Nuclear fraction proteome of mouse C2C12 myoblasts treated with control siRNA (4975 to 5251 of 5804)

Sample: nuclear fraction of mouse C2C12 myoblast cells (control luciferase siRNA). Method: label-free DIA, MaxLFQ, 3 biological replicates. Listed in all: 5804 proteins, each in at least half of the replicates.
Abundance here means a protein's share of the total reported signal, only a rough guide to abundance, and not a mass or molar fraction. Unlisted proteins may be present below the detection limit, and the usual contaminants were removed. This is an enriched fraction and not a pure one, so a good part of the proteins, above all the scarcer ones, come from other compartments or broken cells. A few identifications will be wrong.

| rank | symbol | abundance (ppm) | seen in | known location |
| --- | --- | --- | --- | --- |
| 4975 | Gcnt4 | 9.3 | 3/3 | Golgi |
| 4976 | Mrps31 | 9.3 | 2/3 | mitochondrion |
| 4977 | Scp2 | 9.3 | 3/3 | cytoplasm and peroxisome |
| 4978 | Slc5a3 | 9.3 | 3/3 | apical cell membrane and basolateral cell membrane |
| 4979 | Pms1 | 9.2 | 3/3 |  |
| 4980 | Prnp | 9.2 | 3/3 | cell membrane and Golgi |
| 4981 | Mios | 9.2 | 3/3 | lysosome |
| 4982 | Psmg1 | 9.2 | 2/3 | cytoplasm and endoplasmic reticulum |
| 4983 | Dock1 | 9.2 | 3/3 | cytoplasm and membrane |
| 4984 | Casp8 | 9.2 | 3/3 | cytoplasm and nucleus |
| 4985 | Czib | 9.2 | 2/3 |  |
| 4986 | Dennd10 | 9.2 | 3/3 | late endosome |
| 4987 | Sqle | 9.2 | 3/3 | microsome membrane and endoplasmic reticulum |
| 4988 | Hbp1 | 9.2 | 3/3 | nucleus |
| 4989 | Kifap3 | 9.2 | 2/3 |  |
| 4990 | Dip2b | 9.2 | 3/3 | cell projection and dendrite |
| 4991 | Cir1 | 9.2 | 3/3 | nucleus and cytoplasm |
| 4992 | Pde6d | 9.1 | 3/3 | cytoplasm and cytosol |
| 4993 | Ireb2 | 9.1 | 3/3 | cytoplasm |
| 4994 | Ipo8 | 9.1 | 3/3 | cytoplasm and nucleus |
| 4995 | Stx3 | 9.1 | 3/3 | membrane and photoreceptor inner segment |
| 4996 | Haus6 | 9.1 | 3/3 |  |
| 4997 | Cdh13 | 9.1 | 3/3 | cell membrane and cytoplasm |
| 4998 | Tmem47 | 9.1 | 3/3 | membrane and cell junction |
| 4999 | Arhgdib | 9.1 | 3/3 | cytoplasm and cytosol |
| 5000 | Slc49a4 | 9.1 | 3/3 | lysosome |
| 5001 | Ech1 | 9.1 | 2/3 | mitochondrion and peroxisome |
| 5002 | Mrpl32 | 9.1 | 3/3 | mitochondrion |
| 5003 | Erap1 | 9.1 | 2/3 | endoplasmic reticulum |
| 5004 | Cluap1 | 9.1 | 3/3 | cell projection and cilium |
| 5005 | Gatd3 | 9 | 3/3 | mitochondrion |
| 5006 | Dnajc25 | 9 | 3/3 | membrane |
| 5007 | Cmtr1 | 9 | 3/3 | nucleus |
| 5008 | Ccnb2 | 9 | 3/3 |  |
| 5009 | Esrra | 9 | 3/3 | nucleus and cytoplasm |
| 5010 | Eif2d | 9 | 3/3 | cytoplasm |
| 5011 | Tshz3 | 9 | 3/3 | nucleus and cell projection |
| 5012 | Mospd2 | 9 | 3/3 | endoplasmic reticulum |
| 5013 | Pusl1 | 9 | 2/3 |  |
| 5014 | Cnot9 | 9 | 3/3 | nucleus and cytoplasm |
| 5015 | Klhl22 | 9 | 3/3 | cytoplasm and cytosol |
| 5016 | Hspa12b | 9 | 3/3 |  |
| 5017 | Cep290 | 9 | 3/3 | cytoplasm and cytoskeleton |
| 5018 | Ripk2 | 9 | 3/3 | cytoplasm and cell membrane |
| 5019 | Zfp57 | 9 | 3/3 | nucleus |
| 5020 | Cc2d1b | 9 | 3/3 | nucleus |
| 5021 | Gli3 | 8.9 | 3/3 | nucleus and cytoplasm |
| 5022 | Commd4 | 8.9 | 3/3 | cytoplasm and nucleus |
| 5023 | Shprh | 8.9 | 3/3 |  |
| 5024 | Tsc2 | 8.9 | 2/3 | lysosome and cytoplasm |
| 5025 | Arnt | 8.9 | 3/3 | nucleus |
| 5026 | Ptar1 | 8.9 | 2/3 |  |
| 5027 | Tex9 | 8.9 | 2/3 | cytoplasm and cytoskeleton |
| 5028 | Kdm3a | 8.9 | 3/3 | cytoplasm and nucleus |
| 5029 | Shoc2 | 8.9 | 2/3 | cytoplasm and nucleus |
| 5030 | Fam234a | 8.9 | 3/3 | membrane |
| 5031 | Tle5 | 8.9 | 3/3 | nucleus |
| 5032 | Slc33a1 | 8.8 | 3/3 | endoplasmic reticulum |
| 5033 | Erich1 | 8.8 | 3/3 |  |
| 5034 | Fblim1 | 8.8 | 3/3 | cell junction and focal adhesion |
| 5035 | Ctsl | 8.8 | 3/3 | lysosome and apical cell membrane |
| 5036 | Atg5 | 8.8 | 3/3 | cytoplasm and preautophagosomal structure membrane |
| 5037 | Ccna2 | 8.8 | 2/3 | nucleus and cytoplasm |
| 5038 | Lman2l | 8.8 | 3/3 | endoplasmic reticulum and Golgi |
| 5039 | Platr25 | 8.8 | 3/3 |  |
| 5040 | Trappc9 | 8.8 | 3/3 | Golgi and endoplasmic reticulum |
| 5041 | Nit1 | 8.8 | 3/3 | mitochondrion and cytoplasm |
| 5042 | Gmeb1 | 8.8 | 3/3 | nucleus and cytoplasm |
| 5043 | Prpf40b | 8.8 | 3/3 | nucleus |
| 5044 | Gnpnat1 | 8.8 | 2/3 | Golgi and endosome membrane |
| 5045 | Sptlc1 | 8.8 | 3/3 | endoplasmic reticulum |
| 5046 | Cog1 | 8.8 | 3/3 | Golgi |
| 5047 | Smg8 | 8.8 | 2/3 |  |
| 5048 | Q8C3W1 | 8.8 | 2/3 | cytoplasm |
| 5049 | Scyl1 | 8.8 | 3/3 | cytoplasm and cytoskeleton |
| 5050 | Pc | 8.8 | 3/3 | mitochondrion |
| 5051 | Dicer1 | 8.7 | 3/3 | cytoplasm |
| 5052 | Pbk | 8.7 | 3/3 |  |
| 5053 | Cdc20 | 8.7 | 3/3 | cytoplasm and cytoskeleton |
| 5054 | Ncoa4 | 8.7 | 3/3 | cytoplasmic vesicle and autophagosome |
| 5055 | Tmem260 | 8.7 | 3/3 | endoplasmic reticulum |
| 5056 | Mapkapk2 | 8.7 | 3/3 | cytoplasm and nucleus |
| 5057 | Gramd4 | 8.7 | 3/3 | mitochondrion and endoplasmic reticulum |
| 5058 | Znf579 | 8.7 | 3/3 | nucleus |
| 5059 | Ankrd50 | 8.7 | 2/3 |  |
| 5060 | Rdh13 | 8.7 | 3/3 | mitochondrion |
| 5061 | Nqo2 | 8.7 | 3/3 | cytoplasm |
| 5062 | Kct2 | 8.7 | 3/3 | membrane |
| 5063 | Rdh11 | 8.7 | 3/3 | endoplasmic reticulum |
| 5064 | Pdcd2 | 8.7 | 2/3 | nucleus |
| 5065 | Magee1 | 8.7 | 2/3 | cytoplasm and perinuclear region |
| 5066 | Ift70a1 | 8.6 | 3/3 | cell projection and cilium |
| 5067 | Smg1 | 8.6 | 3/3 | nucleus and cytoplasm |
| 5068 | Rpusd4 | 8.6 | 3/3 | mitochondrion and nucleus |
| 5069 | Atox1 | 8.6 | 3/3 |  |
| 5070 | Gins4 | 8.6 | 2/3 | nucleus and chromosome |
| 5071 | Trub2 | 8.6 | 3/3 | mitochondrion |
| 5072 | Serpinf1 | 8.6 | 3/3 | secreted and melanosome |
| 5073 | Mterf3 | 8.6 | 3/3 | mitochondrion |
| 5074 | Cacul1 | 8.6 | 3/3 |  |
| 5075 | Epha1 | 8.6 | 3/3 | cell membrane |
| 5076 | Bet1 | 8.6 | 2/3 | endoplasmic reticulum and Golgi |
| 5077 | Itm2c | 8.6 | 3/3 | lysosome and cell membrane |
| 5078 | Garre1 | 8.6 | 3/3 |  |
| 5079 | Ppa2 | 8.6 | 3/3 | mitochondrion |
| 5080 | Clcc1 | 8.5 | 3/3 | endoplasmic reticulum |
| 5081 | Apbb2 | 8.5 | 3/3 | endoplasmic reticulum and Golgi |
| 5082 | Zfand5 | 8.5 | 3/3 | cytoplasm |
| 5083 | Gstm5 | 8.5 | 2/3 | cytoplasm |
| 5084 | Musk | 8.5 | 2/3 | postsynaptic cell membrane |
| 5085 | Fhip2a | 8.5 | 3/3 |  |
| 5086 | Ankzf1 | 8.5 | 3/3 | cytoplasm |
| 5087 | Hgf | 8.5 | 3/3 |  |
| 5088 | Lancl3 | 8.5 | 3/3 |  |
| 5089 | Cog7 | 8.5 | 2/3 | Golgi |
| 5090 | Micu3 | 8.5 | 3/3 | mitochondrion |
| 5091 | Gdap2 | 8.4 | 3/3 |  |
| 5092 | Ipo11 | 8.4 | 3/3 | cytoplasm and nucleus |
| 5093 | Clpp | 8.4 | 3/3 | mitochondrion |
| 5094 | Gabpb1 | 8.4 | 3/3 | nucleus |
| 5095 | Prkd2 | 8.4 | 3/3 | cytoplasm and cell membrane |
| 5096 | Spire1 | 8.4 | 3/3 | cytoplasm and cytoskeleton |
| 5097 | Akap13 | 8.4 | 3/3 | cytoplasm and cytosol |
| 5098 | Ubxn4 | 8.4 | 2/3 | endoplasmic reticulum and nucleus |
| 5099 | Znf526 | 8.4 | 3/3 | nucleus |
| 5100 | Pmvk | 8.4 | 2/3 | cytoplasm and cytosol |
| 5101 | Pbx2 | 8.4 | 3/3 | nucleus |
| 5102 | Dpp9 | 8.4 | 3/3 | cytoplasm and cytosol |
| 5103 | Frmd4a | 8.4 | 3/3 | cytoplasm and cytoskeleton |
| 5104 | Zfp54 | 8.4 | 3/3 | nucleus |
| 5105 | Nmd3 | 8.4 | 3/3 | cytoplasm and nucleus |
| 5106 | Gtf2e2 | 8.4 | 3/3 | nucleus |
| 5107 | Gas2l1 | 8.4 | 3/3 | cytoplasm and cytoskeleton |
| 5108 | Lgr4 | 8.4 | 3/3 | cell membrane |
| 5109 | Cnot2 | 8.4 | 3/3 | cytoplasm and nucleus |
| 5110 | Pon2 | 8.4 | 3/3 | membrane |
| 5111 | Arrb2 | 8.4 | 2/3 | cytoplasm and nucleus |
| 5112 | Spg21 | 8.3 | 3/3 | cytoplasm |
| 5113 | Dars2 | 8.3 | 3/3 | mitochondrion |
| 5114 | Rabgef1 | 8.3 | 3/3 | cytoplasm and early endosome |
| 5115 | Hltf | 8.3 | 3/3 | cytoplasm and nucleus |
| 5116 | Septin10 | 8.3 | 3/3 | cytoplasm and cytoskeleton |
| 5117 | Large1 | 8.3 | 2/3 | Golgi |
| 5118 | Slc44a1 | 8.3 | 3/3 | cell membrane and mitochondrion |
| 5119 | Fis1 | 8.3 | 3/3 | mitochondrion and peroxisome |
| 5120 | Ltn1 | 8.3 | 3/3 | cytoplasm and cytosol |
| 5121 | Simc1 | 8.3 | 3/3 | nucleus and pml body |
| 5122 | Kif7 | 8.3 | 2/3 | cell projection and cilium |
| 5123 | Tpmt | 8.3 | 3/3 | cytoplasm |
| 5124 | Slc7a1 | 8.3 | 3/3 | cell membrane |
| 5125 | Pcif1 | 8.3 | 3/3 | nucleus |
| 5126 | Uckl1 | 8.3 | 3/3 | cytoplasm and nucleus |
| 5127 | Rxylt1 | 8.3 | 3/3 | Golgi |
| 5128 | Igfbp2 | 8.3 | 2/3 | secreted |
| 5129 | Ccdc25 | 8.2 | 2/3 | cell membrane and endomembrane system |
| 5130 | Usp30 | 8.2 | 3/3 | mitochondrion |
| 5131 | Rtkn | 8.2 | 3/3 |  |
| 5132 | Arl6ip1 | 8.2 | 2/3 | endomembrane system and endoplasmic reticulum |
| 5133 | Arhgap35 | 8.2 | 3/3 | cytoplasm and cytoskeleton |
| 5134 | Mrps23 | 8.2 | 3/3 | mitochondrion |
| 5135 | Pdp1 | 8.2 | 3/3 | mitochondrion |
| 5136 | Wdr90 | 8.2 | 3/3 | cytoplasm and cytoskeleton |
| 5137 | Osbp2 | 8.2 | 3/3 | membrane and cytoplasmic vesicle |
| 5138 | Orc6 | 8.2 | 2/3 | nucleus |
| 5139 | Dnajc5 | 8.2 | 3/3 | cytoplasm and cytosol |
| 5140 | Stk25 | 8.2 | 3/3 | cytoplasm and Golgi |
| 5141 | Atp6ap1 | 8.2 | 3/3 | endoplasmic reticulum and cytoplasmic vesicle |
| 5142 | Pik3r4 | 8.2 | 3/3 | late endosome and cytoplasmic vesicle |
| 5143 | Sgpp1 | 8.2 | 2/3 | endoplasmic reticulum and cell membrane |
| 5144 | Epg5 | 8.2 | 3/3 | cytoplasm and perinuclear region |
| 5145 | Ube4a | 8.1 | 3/3 | cytoplasm |
| 5146 | Amacr | 8.1 | 3/3 | peroxisome and mitochondrion |
| 5147 | Larp1b | 8.1 | 3/3 |  |
| 5148 | Grhpr | 8.1 | 2/3 |  |
| 5149 | Lrba | 8.1 | 2/3 | cell membrane and endoplasmic reticulum |
| 5150 | 5031439G07Rik | 8.1 | 2/3 |  |
| 5151 | Scamp1 | 8.1 | 3/3 | Golgi and recycling endosome membrane |
| 5152 | Stk39 | 8.1 | 3/3 | cytoplasm and nucleus |
| 5153 | Eci1 | 8.1 | 3/3 | mitochondrion |
| 5154 | Whr1 | 8.1 | 3/3 | nucleus |
| 5155 | Znf445 | 8.1 | 2/3 | nucleus |
| 5156 | Fah | 8.1 | 3/3 |  |
| 5157 | Zfp267 | 8.1 | 3/3 |  |
| 5158 | Tex264 | 8.1 | 3/3 | endoplasmic reticulum and cytoplasmic vesicle |
| 5159 | Pde3b | 8.1 | 3/3 | membrane |
| 5160 | Aktip | 8.1 | 3/3 | cytoplasm and cell membrane |
| 5161 | Elf2 | 8.1 | 3/3 | nucleus |
| 5162 | Trim26 | 8.1 | 3/3 | cytoplasm and nucleus |
| 5163 | Ubr1 | 8.1 | 3/3 | cytoplasm and cytosol |
| 5164 | Sav1 | 8 | 3/3 | nucleus and cytoplasm |
| 5165 | Asb3 | 8 | 3/3 | cytoplasm |
| 5166 | Lrp6 | 8 | 3/3 | cell membrane and endoplasmic reticulum |
| 5167 | Cenpc | 8 | 2/3 | nucleus and chromosome |
| 5168 | Amdhd2 | 8 | 2/3 |  |
| 5169 | Slc7a2 | 8 | 3/3 | cell membrane |
| 5170 | Fbxo5 | 8 | 3/3 | nucleus and cytoplasm |
| 5171 | Zfp1 | 8 | 2/3 | nucleus |
| 5172 | Saal1 | 8 | 3/3 | nucleus |
| 5173 | Abl1 | 8 | 3/3 | cytoplasm and cytoskeleton |
| 5174 | Scarb1 | 8 | 2/3 | cell membrane and membrane |
| 5175 | Rell1 | 8 | 3/3 | cell membrane |
| 5176 | Lgals3bp | 8 | 2/3 | secreted and extracellular space |
| 5177 | Pex1 | 8 | 2/3 | cytoplasm and cytosol |
| 5178 | Pdpk1 | 8 | 3/3 | cytoplasm and nucleus |
| 5179 | Fmn1 | 8 | 3/3 | nucleus and cytoplasm |
| 5180 | Ift88 | 7.9 | 2/3 | cytoplasm and cytoskeleton |
| 5181 | Etv6 | 7.9 | 2/3 | nucleus |
| 5182 | Tfeb | 7.9 | 3/3 | nucleus and cytoplasm |
| 5183 | Pofut2 | 7.9 | 2/3 | endoplasmic reticulum and Golgi |
| 5184 | Pcdh19 | 7.9 | 3/3 | cell membrane |
| 5185 | Ctdsp2 | 7.9 | 3/3 | nucleus |
| 5186 | Atg16l1 | 7.9 | 2/3 | cytoplasm and preautophagosomal structure membrane |
| 5187 | Nsun4 | 7.9 | 2/3 | mitochondrion |
| 5188 | Magi1 | 7.9 | 2/3 | cytoplasm and cell membrane |
| 5189 | Mtmr10 | 7.9 | 2/3 |  |
| 5190 | Fdxr | 7.8 | 3/3 | mitochondrion |
| 5191 | Adam17 | 7.8 | 2/3 | cell membrane and secreted |
| 5192 | Ift172 | 7.8 | 3/3 | cell projection and cilium |
| 5193 | Mtatp6 | 7.8 | 3/3 | mitochondrion |
| 5194 | Gm35315 | 7.8 | 3/3 |  |
| 5195 | Phkb | 7.8 | 3/3 | cell membrane |
| 5196 | Pou2f1 | 7.8 | 3/3 | nucleus |
| 5197 | Clmp | 7.8 | 3/3 | cell junction and tight junction |
| 5198 | Macir | 7.8 | 3/3 | cytoplasm and cell projection |
| 5199 | Tma16 | 7.8 | 3/3 | nucleus |
| 5200 | Tdrd7 | 7.8 | 3/3 | cytoplasm |
| 5201 | Znf385a | 7.8 | 3/3 | cytoplasm and nucleus |
| 5202 | Tmf1 | 7.8 | 2/3 | cytoplasm and nucleus |
| 5203 | E4f1 | 7.8 | 3/3 | nucleus and nucleoplasm |
| 5204 | Uap1 | 7.8 | 3/3 | cytoplasm and cytosol |
| 5205 | Vezt | 7.7 | 2/3 | cell membrane and cell projection |
| 5206 | Mis18bp1 | 7.7 | 3/3 | nucleus and chromosome |
| 5207 | Lpcat4 | 7.7 | 2/3 | endoplasmic reticulum |
| 5208 | Pxk | 7.7 | 3/3 | cytoplasm and cell membrane |
| 5209 | Rusc1 | 7.7 | 3/3 | cytoplasm and nucleus |
| 5210 | Mindy3 | 7.7 | 2/3 | nucleus |
| 5211 | Iqcb1 | 7.7 | 3/3 | cytoplasm and cytoskeleton |
| 5212 | Tcf20 | 7.7 | 3/3 | nucleus |
| 5213 | Cchcr1 | 7.7 | 3/3 | cytoplasm and nucleus |
| 5214 | Erlec1 | 7.7 | 3/3 | endoplasmic reticulum |
| 5215 | Atf6 | 7.6 | 3/3 | endoplasmic reticulum and Golgi |
| 5216 | Mtrfr | 7.6 | 3/3 | mitochondrion |
| 5217 | Jmy | 7.6 | 2/3 | nucleus and cytoplasmic vesicle |
| 5218 | Tprg1l | 7.6 | 2/3 | cytoplasmic vesicle and secretory vesicle |
| 5219 | Pitpnm1 | 7.6 | 2/3 | cytoplasm and Golgi |
| 5220 | Rab4a | 7.6 | 3/3 | membrane and cytoplasm |
| 5221 | Cnot6 | 7.6 | 3/3 | cytoplasm and nucleus |
| 5222 | Pex13 | 7.6 | 2/3 | peroxisome |
| 5223 | Sec14l1 | 7.6 | 3/3 | cytoplasm and Golgi |
| 5224 | Tyk2 | 7.6 | 2/3 |  |
| 5225 | Optn | 7.6 | 3/3 | cytoplasm and perinuclear region |
| 5226 | Rpusd3 | 7.6 | 3/3 | mitochondrion |
| 5227 | Sh3d19 | 7.6 | 3/3 | cytoplasm |
| 5228 | Ddt | 7.6 | 2/3 | cytoplasm |
| 5229 | Tbck | 7.6 | 3/3 | cytoplasm and cytoskeleton |
| 5230 | Itgb7 | 7.5 | 3/3 | cell membrane |
| 5231 | Bcat2 | 7.5 | 3/3 | mitochondrion |
| 5232 | Npr2 | 7.5 | 3/3 | cell membrane |
| 5233 | Dusp3 | 7.5 | 3/3 | nucleus and cytoplasm |
| 5234 | Nek9 | 7.5 | 3/3 | cytoplasm and nucleus |
| 5235 | Dync2i1 | 7.5 | 3/3 | cell projection and cilium |
| 5236 | Ephb4 | 7.5 | 3/3 | cell membrane |
| 5237 | Plin2 | 7.5 | 2/3 | membrane and lipid droplet |
| 5238 | Rictor | 7.5 | 3/3 | cell membrane and endoplasmic reticulum |
| 5239 | Lpin3 | 7.5 | 2/3 | nucleus |
| 5240 | Trmt5 | 7.5 | 2/3 | mitochondrion and nucleus |
| 5241 | Zfp958 | 7.4 | 2/3 |  |
| 5242 | Prpf39 | 7.4 | 2/3 | nucleus |
| 5243 | Usp32 | 7.4 | 2/3 | Golgi |
| 5244 | Aamp | 7.4 | 3/3 |  |
| 5245 | Poglut1 | 7.4 | 3/3 | endoplasmic reticulum |
| 5246 | Pgs1 | 7.4 | 3/3 | mitochondrion |
| 5247 | Echdc2 | 7.4 | 2/3 | mitochondrion |
| 5248 | Plxnd1 | 7.4 | 2/3 | cell membrane and cell projection |
| 5249 | Arhgef5 | 7.4 | 3/3 | nucleus and cytoplasm |
| 5250 | Enpp1 | 7.4 | 3/3 | cell membrane and basolateral cell membrane |
| 5251 | Rab2b | 7.4 | 3/3 | cell membrane and endoplasmic reticulum |